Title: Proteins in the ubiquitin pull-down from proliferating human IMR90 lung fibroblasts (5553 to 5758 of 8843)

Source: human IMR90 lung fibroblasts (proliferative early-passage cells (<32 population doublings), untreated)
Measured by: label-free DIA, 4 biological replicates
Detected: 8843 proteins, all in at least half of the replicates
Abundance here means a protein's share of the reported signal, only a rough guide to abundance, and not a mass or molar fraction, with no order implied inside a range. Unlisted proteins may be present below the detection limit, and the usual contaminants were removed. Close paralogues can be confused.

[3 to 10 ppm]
1-acylglycerol-3-phosphate O-acyltransferase ABHD5 (ABHD5) [Q8WTS1]
Actin-related protein 8 (ACTR8) [Q9H981]
Activin receptor type-1 (ACVR1) [Q04771]
Protein argonaute-1 (AGO1) [Q9UL18]
1-acyl-sn-glycerol-3-phosphate acyltransferase delta (AGPAT4) [Q9NRZ5]
A-kinase anchor protein 10, mitochondrial (AKAP10) [O43572]
Arf-GAP with SH3 domain, ANK repeat and PH domain-containing protein 3 (ASAP3) [Q8TDY4]
Histone chaperone ASF1B (ASF1B) [Q9NVP2]
Set1/Ash2 histone methyltransferase complex subunit ASH2 (ASH2L) [Q9UBL3]
Cyclic AMP-dependent transcription factor ATF-6 beta (ATF6B) [Q99941]
Autophagy-related protein 13 (ATG13) [O75143]
ATP synthase mitochondrial F1 complex assembly factor 2 (ATPAF2) [Q8N5M1]
Ataxin-3 (ATXN3) [P54252]
Small ribosomal subunit protein mS38 (AURKAIP1) [Q9NWT8]
Beta-1,3-glucosyltransferase (B3GLCT) [Q6Y288]
BET1-like protein (BET1L) [Q9NYM9]
BCL2/adenovirus E1B 19 kDa protein-interacting protein 3 (BNIP3) [Q12983]
Serine hydrolase BPHL (BPHL) [Q86WA6]
BRCA1-associated protein (BRAP) [Q7Z569]
Protein BRICK1 (BRK1) [Q8WUW1]
TATA-binding protein-associated factor 172 (BTAF1) [O14981]
Protein Njmu-R1 (C17orf75) [Q9HAS0]
Glycoprotein-N-acetylgalactosamine 3-beta-galactosyltransferase 1 (C1GALT1) [Q9NS00]
Complement C3 (C3) [P01024]
UPF0669 protein C6orf120 (C6orf120) [Q7Z4R8]
F-actin-uncapping protein LRRC16A (CARMIL1) [Q5VZK9]
Protein CASC3 (CASC3) [O15234]
Cytosolic arginine sensor for mTORC1 subunit 2 (CASTOR2) [A6NHX0]
Chromobox protein homolog 6 (CBX6) [O95503]
Coiled-coil domain-containing protein 137 (CCDC137) [Q6PK04]
Cyclin-C (CCNC) [E5RFK5]
Cyclin-L1 (CCNL1) [Q9UK58]
Cyclin-T1 (CCNT1) [O60563]
CCAAT/enhancer-binding protein beta (CEBPB) [P17676]
Centrosomal protein of 104 kDa (CEP104) [O60308]
Centrosomal protein of 131 kDa (CEP131) [Q9UPN4]
Ceramide kinase (CERK) [Q8TCT0]
Chromodomain-helicase-DNA-binding protein 2 (CHD2) [O14647]
Creatine kinase M-type (CKM) [P06732]
Cytochrome c oxidase assembly protein COX16 homolog, mitochondrial (COX16) [Q9P0S2]
Carboxypeptidase Q (CPQ) [Q9Y646]
Cystatin-C (CST3) [P01034]
Cytochrome b5 reductase 4 (CYB5R4) [Q7L1T6]
Dihydroorotate dehydrogenase (quinone), mitochondrial (DHODH) [Q02127]
Disco-interacting protein 2 homolog A (DIP2A) [Q14689]
Disks large homolog 5 (DLG5) [Q8TDM6]
DnaJ homolog subfamily B member 14 (DNAJB14) [Q8TBM8]
Dedicator of cytokinesis protein 6 (DOCK6) [Q96HP0]
2-(3-amino-3-carboxypropyl)histidine synthase subunit 1 (DPH1) [Q9BZG8]
E3 ubiquitin-protein ligase DTX3L (DTX3L) [Q8TDB6]
RNA polymerase II elongation factor ELL (ELL) [P55199]
Ephrin type-B receptor 4 (EPHB4) [P54760]
DNA repair endonuclease XPF (ERCC4) [Q92889]
Ecotropic viral integration site 5 (EVI5) [A0A804HIC4]
Acyl-CoA (8-3)-desaturase (FADS1) [O60427]
Protein FAM3A (FAM3A) [P98173]
FAST kinase domain-containing protein 1, mitochondrial (FASTKD1) [Q53R41]
FAST kinase domain-containing protein 5, mitochondrial (FASTKD5) [Q7L8L6]
F-box DNA helicase 1 (FBH1) [Q8NFZ0]
F-BAR domain only protein 2 (FCHO2) [Q0JRZ9]
Acyl-coenzyme A diphosphatase FITM2 (FITM2) [Q8N6M3]
Fructosamine-3-kinase (FN3K) [Q9H479]
Formin-binding protein 1-like (FNBP1L) [Q5T0N5]
Folliculin-interacting protein 1 (FNIP1) [Q8TF40]
Alpha-(1,6)-fucosyltransferase (FUT8) [Q9BYC5]
Frizzled-1 (FZD1) [Q9UP38]
Growth arrest specific 2 like 1 (GAS2L1) [A0A5E8]
GATA zinc finger domain-containing protein 1 (GATAD1) [Q8WUU5]
GTP-binding protein GEM (GEM) [P55040]
DNA replication complex GINS protein PSF3 (GINS3) [Q9BRX5]
Guanine nucleotide-binding protein subunit gamma (GNG2) [G3V2N0]
Glycerol-3-phosphate acyltransferase 4 (GPAT4) [Q86UL3]
HEAT repeat-containing protein 5A (HEATR5A) [Q86XA9]
Hypoxia-inducible factor 1-alpha inhibitor (HIF1AN) [Q9NWT6]
High mobility group protein 20A (HMG20A) [Q9NP66]
3-keto-steroid reductase/17-beta-hydroxysteroid dehydrogenase 7 (HSD17B7) [P56937]
Interleukin-1 receptor-associated kinase 1 (IRAK1) [P51617]
Interferon regulatory factor 9 (IRF9) [Q00978]
Integrin beta-3 (ITGB3) [P05106]
Jerky protein homolog-like (JRKL) [Q9Y4A0]
Histone acetyltransferase KAT2A (KAT2A) [Q92830]
Histone acetyltransferase KAT7 (KAT7) [O95251]
E3 ubiquitin-protein ligase KCMF1 (KCMF1) [Q9P0J7]
UPF0606 protein KIAA1549 (KIAA1549) [Q9HCM3]
DNA/RNA-binding protein KIN17 (KIN) [O60870]
Kelch-like protein 11 (KLHL11) [Q9NVR0]
Kelch-like protein 21 (KLHL21) [Q9UJP4]
Serine/threonine-protein kinase LATS1 (LATS1) [O95835]
Acyl-CoA:lysophosphatidylglycerol acyltransferase 1 (LPGAT1) [Q92604]
LYR motif-containing protein 4 (LYRM4) [Q9HD34]
E3 ubiquitin-protein transferase MAEA (MAEA) [Q7L5Y9]
MAP kinase-activated protein kinase 3 (MAPKAPK3) [Q16644]
Mitogen-activated protein kinase-binding protein 1 (MAPKBP1) [O60336]
Induced myeloid leukemia cell differentiation protein Mcl-1 (MCL1) [Q07820]
Male-enhanced antigen 1 (MEA1) [Q16626]
Methyl-CpG-binding protein 2 (MECP2) [P51608]
Mediator of RNA polymerase II transcription subunit 12 (MED12) [Q93074]
Mediator of RNA polymerase II transcription subunit 25 (MED25) [Q71SY5]
12S rRNA N(4)-cytidine methyltransferase METTL15 (METTL15) [A6NJ78]
Molybdate-anion transporter (MFSD5) [Q6N075]
Alpha-1,6-mannosylglycoprotein 6-beta-N-acetylglucosaminyltransferase A (MGAT5) [Q09328]
Mesoderm induction early response protein 1 (MIER1) [Q8N108]
MOB kinase activator 2 (MOB2) [Q70IA6]
Transcription termination factor 3, mitochondrial (MTERF3) [Q96E29]
Mitochondrial nucleoid-associated protein 1 (MTNAP1) [Q9BSJ5]
NEDD4-binding protein 1 (N4BP1) [O75113]
Nucleosome assembly protein 1-like 3 (NAP1L3) [Q99457]
Arylamine N-acetyltransferase 1 (NAT1) [P18440]
ATP-dependent (S)-NAD(P)H-hydrate dehydratase (NAXD) [Q8IW45]
Nibrin (NBN) [O60934]
Condensin-2 complex subunit H2 (NCAPH2) [Q6IBW4]
Bifunctional heparan sulfate N-deacetylase/N-sulfotransferase 1 (NDST1) [P52848]
Endonuclease 8-like 2 (NEIL2) [Q969S2]
Negative elongation factor E (NELFE) [P18615]
NmrA-like family domain-containing protein 1 (NMRAL1) [Q9HBL8]
Nitric oxide-associated protein 1 (NOA1) [Q8NC60]
Neurogenic locus notch homolog protein 3 (NOTCH3) [Q9UM47]
Nucleoporin NUP42 (NUP42) [O15504]
Origin recognition complex subunit 2 (ORC2) [Q13416]
Origin recognition complex subunit 3 (ORC3) [Q9UBD5]
Oxysterol-binding protein-related protein 10 (OSBPL10) [Q9BXB5]
Osteopetrosis-associated transmembrane protein 1 (OSTM1) [Q86WC4]
OTU domain-containing protein 4 (OTUD4) [Q01804]
Oxytocin receptor (OXTR) [P30559]
Poly [ADP-ribose] polymerase 2 (PARP2) [Q9UGN5]
Peroxisomal targeting signal 1 receptor (PEX5) [P50542]
Pleckstrin homology-like domain family B member 2 (PHLDB2) [Q86SQ0]
Serine/threonine-protein kinase PLK2 (PLK2) [Q9NYY3]
Patatin-like phospholipase domain-containing protein 4 (PNPLA4) [P41247]
POC1 centriolar protein homolog A (POC1A) [Q8NBT0]
DNA-directed RNA polymerase, mitochondrial (POLRMT) [O00411]
Protein O-linked-mannose beta-1,2-N-acetylglucosaminyltransferase 1 (POMGNT1) [Q8WZA1]
Protein phosphatase 1B (PPM1B) [O75688]
Serine/threonine-protein phosphatase 2A 56 kDa regulatory subunit beta isoform (PPP2R5B) [Q15173]
Lysosomal thioesterase PPT2 (PPT2) [Q9UMR5]
Protein phosphatase PTC7 homolog (PPTC7) [Q8NI37]
PR domain zinc finger protein 8 (PRDM8) [Q9NQV8]
Protein kinase C delta type (PRKCD) [Q05655]
Proteasome subunit beta type-10 (PSMB10) [P40306]
Prostate tumor-overexpressed gene 1 protein (PTOV1) [Q86YD1]
R3H domain and coiled-coil containing 1 like (R3HCC1L) [A0A384DVK4]
Cell cycle checkpoint protein RAD1 (RAD1) [O60671]
Ral GTPase-activating protein subunit beta (RALGAPB) [Q86X10]
Ras GTPase-activating protein 2 (RASA2) [Q15283]
RNA binding motif protein, X-linked-like-1 (RBMXL1) [Q96E39]
Receptor expression-enhancing protein 3 (REEP3) [Q6NUK4]
Regulator of G-protein signaling 19 (RGS19) [P49795]
Rho-related BTB domain-containing protein 3 (RHOBTB3) [O94955]
E3 ubiquitin-protein ligase RING1 (RING1) [Q06587]
Ribosomal oxygenase 1 (RIOX1) [Q9H6W3]
Required for meiotic nuclear division protein 1 homolog (RMND1) [Q9NWS8]
E3 ubiquitin-protein ligase RNF167 (RNF167) [Q9H6Y7]
mRNA-capping enzyme (RNGTT) [O60942]
Ribonuclease P protein subunit p14 (RPP14) [O95059]
Active regulator of SIRT1 (RPS19BP1) [Q86WX3]
RING finger and SPRY domain-containing protein 1 (RSPRY1) [Q96DX4]
Secernin-3 (SCRN3) [Q0VDG4]
Syndecan-1 (SDC1) [P18827]
Selenoprotein N (SELENON) [Q9NZV5]
Septin-5 (SEPTIN5) [Q99719]
Splicing factor, suppressor of white-apricot homolog (SFSWAP) [Q12872]
NAD-dependent protein deacetylase sirtuin-1 (SIRT1) [Q96EB6]
Neutral amino acid transporter A (SLC1A4) [P43007]
Y+L amino acid transporter 2 (SLC7A6) [Q92536]
Small integral membrane protein 7 (SMIM7) [Q9BQ49]
Spindlin interactor and repressor of chromatin-binding protein (SPINDOC) [Q9BUA3]
Afadin- and alpha-actinin-binding protein (SSX2IP) [Q9Y2D8]
Suppression of tumorigenicity 7 (ST7) [E7EPD9]
STEAP1 protein (STEAP1) [Q9UHE8]
SURP and G-patch domain-containing protein 1 (SUGP1) [Q8IWZ8]
Surfeit locus protein 1 (SURF1) [Q15526]
Antigen peptide transporter 1 (TAP1) [Q03518]
TBC1 domain family member 10A (TBC1D10A) [Q9BXI6]
Transcription elongation factor A protein-like 4 (TCEAL4) [Q96EI5]
Tyrosyl-DNA phosphodiesterase 2 (TDP2) [O95551]
Transcription elongation factor, mitochondrial (TEFM) [Q96QE5]
Acyl-coenzyme A thioesterase THEM4 (THEM4) [Q5T1C6]
Protein timeless homolog (TIMELESS) [Q9UNS1]
Metalloproteinase inhibitor 2 (TIMP2) [P16035]
Transducin-like enhancer protein 4 (TLE4) [Q04727]
Transmembrane protein 50A (TMEM50A) [O95807]
Mechanosensitive cation channel TMEM63A (TMEM63A) [O94886]
Tripartite motif-containing protein 44 (TRIM44) [Q96DX7]
Mitochondrial tRNA-specific 2-thiouridylase 1 (TRMU) [O75648]
tRNA-splicing endonuclease subunit Sen15 (TSEN15) [Q8WW01]
Tetratricopeptide repeat protein 13 (TTC13) [Q8NBP0]
Transcription termination factor 2 (TTF2) [Q9UNY4]
Gamma-tubulin complex component 4 (TUBGCP4) [Q9UGJ1]
Gamma-tubulin complex component 5 (TUBGCP5) [Q96RT8]
Terminal uridylyltransferase 7 (TUT7) [Q5VYS8]
Ubiquitin-associated and SH3 domain-containing protein A (UBASH3A) [P57075]
Ubiquitin domain-containing protein 1 (UBTD1) [Q9HAC8]
Ubiquitin carboxyl-terminal hydrolase 33 (USP33) [Q8TEY7]
Vascular endothelial zinc finger 1 (VEZF1) [Q14119]
Vacuolar ATPase assembly protein VMA22 (VMA22) [Q96NT0]
WD repeat-containing protein 20 (WDR20) [Q8TBZ3]
WD repeat-containing protein 62 (WDR62) [O43379]
WD repeat-containing protein 76 (WDR76) [Q9H967]
Wee1-like protein kinase (WEE1) [P30291]
WAS/WASL-interacting protein family member 2 (WIPF2) [Q8TF74]
YEATS domain-containing protein 4 (YEATS4) [O95619]
Zinc finger C3H1 domain-containing protein (ZFC3H1) [O60293]
Zinc finger protein 185 (ZNF185) [O15231]
Zinc finger protein 346 (ZNF346) [Q9UL40]
Zinc finger protein 574 (ZNF574) [Q6ZN55]
Box C/D snoRNA protein 1 (ZNHIT6) [Q9NWK9]